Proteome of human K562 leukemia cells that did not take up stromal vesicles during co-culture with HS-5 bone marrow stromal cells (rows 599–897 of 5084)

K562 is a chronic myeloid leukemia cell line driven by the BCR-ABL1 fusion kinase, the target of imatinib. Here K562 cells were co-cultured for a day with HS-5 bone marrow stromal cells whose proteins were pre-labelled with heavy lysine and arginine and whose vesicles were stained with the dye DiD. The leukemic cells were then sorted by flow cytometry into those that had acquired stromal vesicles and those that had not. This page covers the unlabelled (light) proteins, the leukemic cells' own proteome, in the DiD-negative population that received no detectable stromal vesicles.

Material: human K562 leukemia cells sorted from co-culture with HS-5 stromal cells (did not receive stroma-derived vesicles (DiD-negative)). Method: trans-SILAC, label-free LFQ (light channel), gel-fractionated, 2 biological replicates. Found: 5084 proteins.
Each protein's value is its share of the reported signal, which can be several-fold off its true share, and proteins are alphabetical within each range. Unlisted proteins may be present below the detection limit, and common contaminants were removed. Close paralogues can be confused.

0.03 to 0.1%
Gene name	Protein name
ACAT2	Acetyl-CoA acetyltransferase, cytosolic
ALDH18A1	Delta-1-pyrroline-5-carboxylate synthase
AP2M1	AP-2 complex subunit mu
BTK	Tyrosine-protein kinase BTK
CAPZA1	F-actin-capping protein subunit alpha-1
CSNK2A1/CSNK2A3	Casein kinase II subunit alpha
DDX46	Probable ATP-dependent RNA helicase DDX46
ELP1	Elongator complex protein 1
EPHX1	Epoxide hydrolase 1
EXOSC10	Exosome complex component 10
FAH	Fumarylacetoacetase
FARSA	Phenylalanine--tRNA ligase alpha subunit
FDPS	Farnesyl pyrophosphate synthase
FTH1	Ferritin heavy chain
GLUD1	Glutamate dehydrogenase 1, mitochondrial
GNB2	Guanine nucleotide-binding protein G(I)/G(S)/G(T) subunit beta-2
HK2	Hexokinase-2
HM13	Signal peptide peptidase
KIDINS220	Kinase D-interacting substrate of 220 kDa
KNTC1	Kinetochore-associated protein 1
MRPS27	Small ribosomal subunit protein mS27
MRTO4	mRNA turnover protein 4 homolog
NCAPG	Condensin complex subunit 3
NOL6	Nucleolar protein 6
NUP160	Nuclear pore complex protein Nup160
OPA1	Dynamin-like GTPase OPA1, mitochondrial
PCNA	Proliferating cell nuclear antigen
PEBP1	Phosphatidylethanolamine-binding protein 1
POLR2B	DNA-directed RNA polymerase II subunit RPB2
PPP1CA	Serine/threonine-protein phosphatase PP1-alpha catalytic subunit
PRDX4	Peroxiredoxin-4
PSAT1	Phosphoserine aminotransferase
PTCD3	Small ribosomal subunit protein mS39
PTPN1	Tyrosine-protein phosphatase non-receptor type 1
RAB14	Ras-related protein Rab-14
RAB6A	Ras-related protein Rab-6A
RBM28	RNA-binding protein 28
RBM39	RNA-binding protein 39
RO60	RNA-binding protein RO60
RPL36A	Large ribosomal subunit protein eL42
RPS24	Small ribosomal subunit protein eS24
RPS26/RPS26P11	Small ribosomal subunit protein eS26
RPS27	Small ribosomal subunit protein eS27
SEC23B	Protein transport protein Sec23B
SERPINB6	Serpin B6
SF3A1	Splicing factor 3A subunit 1
SFXN1	Sideroflexin-1
SLC16A1	Monocarboxylate transporter 1
SYMPK	Symplekin
TEX10	Testis-expressed protein 10
TM9SF3	Transmembrane 9 superfamily member 3
TMED10	Transmembrane emp24 domain-containing protein 10
TMEM214	Transmembrane protein 214
TPP2	Tripeptidyl-peptidase 2
TPR	Nucleoprotein TPR
TSNAX	Translin-associated protein X
UBA6	Ubiquitin-like modifier-activating enzyme 6
WDR36	WD repeat-containing protein 36

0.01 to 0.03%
Gene	Protein name
AAMP	Angio-associated migratory cell protein
ABCD3	ATP-binding cassette sub-family D member 3
ABCF1	ATP-binding cassette sub-family F member 1
ACAT1	Acetyl-CoA acetyltransferase, mitochondrial
ACTL6A	Actin-like protein 6A
ACTR3	Actin-related protein 3
AGK	Acylglycerol kinase, mitochondrial
AGL	Glycogen debranching enzyme
AHSA1	Activator of 90 kDa heat shock protein ATPase homolog 1
ANAPC7	Anaphase-promoting complex subunit 7
ANPEP	Aminopeptidase N
ARHGEF18	Rho guanine nucleotide exchange factor 18
ARHGEF2	Rho guanine nucleotide exchange factor 2
ARL8B	ADP-ribosylation factor-like protein 8B
ARPC4	Actin-related protein 2/3 complex subunit 4
ASCC3	Activating signal cointegrator 1 complex subunit 3
ATL3	Atlastin-3
ATP13A1	Endoplasmic reticulum transmembrane helix translocase
ATP1B3	Sodium/potassium-transporting ATPase subunit beta-3
ATP2A3	Sarcoplasmic/endoplasmic reticulum calcium ATPase 3
ATP5MG	ATP synthase F(0) complex subunit g, mitochondrial
ATP6V0A1	V-type proton ATPase 116 kDa subunit a 1
AUP1	Lipid droplet-regulating VLDL assembly factor AUP1
B4DLN1	Mitochondrial dicarboxylate carrier
BRIX1	Ribosome biogenesis protein BRX1 homolog
BSG	Basigin
BYSL	Bystin
CALB1	Calbindin
CAPNS1	Calpain small subunit 1
CAPRIN1	Caprin-1
CD53	Leukocyte surface antigen CD53
CDC45	Cell division control protein 45 homolog
CEBPZ	CCAAT/enhancer-binding protein zeta
CKAP5	Cytoskeleton-associated protein 5
CLPTM1	Putative lipid scramblase CLPTM1
CLUH	Clustered mitochondria protein homolog
CNDP2	Cytosolic non-specific dipeptidase
COASY	Bifunctional coenzyme A synthase
COLGALT1	Procollagen galactosyltransferase 1
COPG1	Coatomer subunit gamma-1
COPS2	COP9 signalosome complex subunit 2
COPS4	COP9 signalosome complex subunit 4
COPS5	COP9 signalosome complex subunit 5
COX4I1	Cytochrome c oxidase subunit 4 isoform 1, mitochondrial
CPSF3	Cleavage and polyadenylation specificity factor subunit 3
CRYZ	Quinone oxidoreductase
CUL2	Cullin-2
CYCS	Cytochrome c
CYFIP1	Cytoplasmic FMR1-interacting protein 1
CYRIB	CYFIP-related Rac1 interactor B
DAB2	Disabled homolog 2
DAD1	Dolichyl-diphosphooligosaccharide--protein glycosyltransferase subunit DAD1
DARS2	Aspartate--tRNA ligase, mitochondrial
DDX17	Probable ATP-dependent RNA helicase DDX17
DDX20	Probable ATP-dependent RNA helicase DDX20
DDX23	Probable ATP-dependent RNA helicase DDX23
DEK	Protein DEK
DHCR24	Delta(24)-sterol reductase
DKC1	H/ACA ribonucleoprotein complex subunit DKC1
DNAJC11	DnaJ homolog subfamily C member 11
DNM1L	Dynamin-1-like protein
DNMT1	DNA (cytosine-5)-methyltransferase 1
DRG1	Developmentally-regulated GTP-binding protein 1
DSP	Desmoplakin
DUT	Deoxyuridine 5'-triphosphate nucleotidohydrolase, mitochondrial
ESD	S-formylglutathione hydrolase
EZR	Ezrin
FANCI	Fanconi anemia group I protein
FEN1	Flap endonuclease 1
FKBP5	Peptidyl-prolyl cis-trans isomerase FKBP5
FLNB	Filamin-B
FLOT1	Flotillin-1
FXR1	RNA-binding protein FXR1
G3BP1	Ras GTPase-activating protein-binding protein 1
GAPVD1	GTPase-activating protein and VPS9 domain-containing protein 1
GBE1	1,4-alpha-glucan-branching enzyme
GEMIN4	Gem-associated protein 4
GFPT1	Glutamine--fructose-6-phosphate aminotransferase [isomerizing] 1
GLRX3	Glutaredoxin-3
GNAI2	Guanine nucleotide-binding protein G(i) subunit alpha-2
GNL2	Nucleolar GTP-binding protein 2
GORASP2	Golgi reassembly-stacking protein 2
GPD2	Glycerol-3-phosphate dehydrogenase, mitochondrial
GSPT1	Eukaryotic peptide chain release factor GTP-binding subunit ERF3A
GSR	Glutathione reductase, mitochondrial
GSS	Glutathione synthetase
H3-7	Histone H3-7
HDAC1	Histone deacetylase 1
HDLBP	Vigilin
HNRNPA0	Heterogeneous nuclear ribonucleoprotein A0
HNRNPD	Heterogeneous nuclear ribonucleoprotein D0
HNRNPH3	Heterogeneous nuclear ribonucleoprotein H3
HPRT1	Hypoxanthine-guanine phosphoribosyltransferase
HSPBP1	Hsp70-binding protein 1
HSPE1	10 kDa heat shock protein, mitochondrial
IARS2	Isoleucine--tRNA ligase, mitochondrial
IDH2	Isocitrate dehydrogenase [NADP], mitochondrial
IDH3B	Isocitrate dehydrogenase [NAD] subunit beta, mitochondrial
IPO8	Importin-8
KPNA6	Importin subunit alpha-7
LAP3	Cytosol aminopeptidase
LNPEP	Leucyl-cystinyl aminopeptidase
LRRC40	Leucine-rich repeat-containing protein 40
LRRC59	Leucine-rich repeat-containing protein 59
LTA4H	Leukotriene A-4 hydrolase
LTN1	E3 ubiquitin-protein ligase listerin
MAGOHB	Protein mago nashi homolog 2
MAPRE1	Microtubule-associated protein RP/EB family member 1
MMS19	MMS19 nucleotide excision repair protein homolog
MRPL13	Large ribosomal subunit protein uL13m
MRPS22	Small ribosomal subunit protein mS22
MTX1	Metaxin-1
NAA25	N-alpha-acetyltransferase 25, NatB auxiliary subunit
NACA	Nascent polypeptide-associated complex subunit alpha
NANS	N-acetylneuraminate-9-phosphate synthase
NAP1L1	Nucleosome assembly protein 1-like 1
NAPA	Alpha-soluble NSF attachment protein
NASP	Nuclear autoantigenic sperm protein
NBAS	NBAS subunit of NRZ tethering complex
NCBP1	Nuclear cap-binding protein subunit 1
NCKAP1	Nck-associated protein 1
NDUFS1	NADH-ubiquinone oxidoreductase 75 kDa subunit, mitochondrial
NDUFS2	NADH dehydrogenase [ubiquinone] iron-sulfur protein 2, mitochondrial
NME1	Nucleoside diphosphate kinase A
NOC2L	Nucleolar complex protein 2 homolog
NOL11	Nucleolar protein 11
NSF	Vesicle-fusing ATPase
NUP188	Nucleoporin NUP188
NUP54	Nucleoporin p54
NUP62	Nuclear pore glycoprotein p62
NUP85	Nuclear pore complex protein Nup85
NUP98	Nuclear pore complex protein Nup98-Nup96
PCMT1	Protein-L-isoaspartate(D-aspartate) O-methyltransferase
PDCD6	Programmed cell death protein 6
PES1	Pescadillo homolog
PFAS	Phosphoribosylformylglycinamidine synthase
PFKM	ATP-dependent 6-phosphofructokinase, muscle type
PGM2	Phosphopentomutase
PHGDH	D-3-phosphoglycerate dehydrogenase
PIGS	GPI-anchor transamidase component PIGS
PLIN3	Perilipin-3
PLOD1	Procollagen-lysine,2-oxoglutarate 5-dioxygenase 1
PMPCB	Mitochondrial-processing peptidase subunit beta
PNPT1	Polyribonucleotide nucleotidyltransferase 1, mitochondrial
POLR1C	DNA-directed RNA polymerases I and III subunit RPAC1
PPP2CA	Serine/threonine-protein phosphatase 2A catalytic subunit alpha isoform
PPP2R1B	Serine/threonine-protein phosphatase 2A 65 kDa regulatory subunit A beta isoform
PRPF31	U4/U6 small nuclear ribonucleoprotein Prp31
PRPF40A	Pre-mRNA-processing factor 40 homolog A
PRPS1	Ribose-phosphate pyrophosphokinase 1
PSMA4	Proteasome subunit alpha type-4
PSMB2	Proteasome subunit beta type-2
PSMB3	Proteasome subunit beta type-3
PSMB4	Proteasome subunit beta type-4
PSMB7	Proteasome subunit beta type-7
PSMC3	26S proteasome regulatory subunit 6A
PSME2	Proteasome activator complex subunit 2
PSME4	Proteasome activator complex subunit 4
PUM3	Pumilio homolog 3
PWP2	Periodic tryptophan protein 2 homolog
RAB1B	Ras-related protein Rab-1B
RAB27A	Ras-related protein Rab-27A
RAB3GAP2	Rab3 GTPase-activating protein non-catalytic subunit
RAB5C	Ras-related protein Rab-5C
RAB7A	Ras-related protein Rab-7a
RALY	RNA-binding protein Raly
RBMX	RNA-binding motif protein, X chromosome
RCC1	Regulator of chromosome condensation
RFC2	Replication factor C subunit 2
RFC5	Replication factor C subunit 5
RIF1	Telomere-associated protein RIF1
RPA1	Replication protein A 70 kDa DNA-binding subunit
RPL37A	Large ribosomal subunit protein eL43
RPLP2	Large ribosomal subunit protein P2
RPS20	Small ribosomal subunit protein uS10
RTCB	RNA-splicing ligase RtcB homolog
RTN1	Reticulon-1
RTN4	Reticulon-4
RTTN	Rotatin
SAE1	SUMO-activating enzyme subunit 1
SAMM50	Sorting and assembly machinery component 50 homolog
SART3	Spliceosome associated factor 3, U4/U6 recycling protein
SEC24C	Protein transport protein Sec24C
SERPINB1	Leukocyte elastase inhibitor
SERPINB9	Serpin B9
SF3A3	Splicing factor 3A subunit 3
SFN	14-3-3 protein sigma
SLC43A3	Equilibrative nucleobase transporter 1
SMC1A	Structural maintenance of chromosomes protein 1A
SMC4	Structural maintenance of chromosomes protein 4
SNRPD1	Small nuclear ribonucleoprotein Sm D1
SNRPG/SNRPGP15	Small nuclear ribonucleoprotein G
SPCS1	Signal peptidase complex subunit 1
SPCS2	Signal peptidase complex subunit 2
SPCS3	Signal peptidase complex subunit 3
SPTA1	Spectrin alpha chain, erythrocytic 1
SPTAN1	Spectrin alpha chain, non-erythrocytic 1
SPTLC1	Serine palmitoyltransferase 1
SRP54	Signal recognition particle subunit SRP54
SRP72	Signal recognition particle subunit SRP72
SRPRA	Signal recognition particle receptor subunit alpha
SRSF6	Serine/arginine-rich splicing factor 6
SRSF7	Serine/arginine-rich splicing factor 7
SSR1	Translocon-associated protein subunit alpha
STK26	Serine/threonine-protein kinase 26
STT3B	Dolichyl-diphosphooligosaccharide--protein glycosyltransferase subunit STT3B
SUB1	Activated RNA polymerase II transcriptional coactivator p15
SUPT16H	FACT complex subunit SPT16
SYNGR2	Synaptogyrin-2
TARDBP	TAR DNA-binding protein 43
TBCD	Tubulin-specific chaperone D
TELO2	Telomere length regulation protein TEL2 homolog
TFIP11	Tuftelin-interacting protein 11
THADA	tRNA (32-2'-O)-methyltransferase regulator THADA
THNSL1	Threonine synthase-like 1
THOP1	Thimet oligopeptidase
TIMM50	Mitochondrial import inner membrane translocase subunit TIM50
TM9SF2	Transmembrane 9 superfamily member 2
TM9SF4	Transmembrane 9 superfamily member 4
TMED9	Transmembrane emp24 domain-containing protein 9
TMEM63A	Mechanosensitive cation channel TMEM63A
TPT1	Translationally-controlled tumor protein
TRRAP	Transformation/transcription domain associated protein
TSN	Translin
TXNL1	Thioredoxin-like protein 1
TXNRD1	Thioredoxin reductase 1, cytoplasmic
U2SURP	U2 snRNP-associated SURP motif-containing protein
UBA2	SUMO-activating enzyme subunit 2
UBE2I	SUMO-conjugating enzyme UBC9
UBE2V1	Ubiquitin-conjugating enzyme E2 variant 1
UCHL5	Ubiquitin carboxyl-terminal hydrolase isozyme L5
UNC45A	Protein unc-45 homolog A
USP10	Ubiquitin carboxyl-terminal hydrolase 10
USP24	Ubiquitin carboxyl-terminal hydrolase 24
UTP4	U3 small nucleolar RNA-associated protein 4 homolog
UTP6	U3 small nucleolar RNA-associated protein 6 homolog
VAPA	Vesicle-associated membrane protein-associated protein A
VRK1	Serine/threonine-protein kinase VRK1
WDR75	WD repeat-containing protein 75
YWHAH	14-3-3 protein eta
YWHAQ	14-3-3 protein theta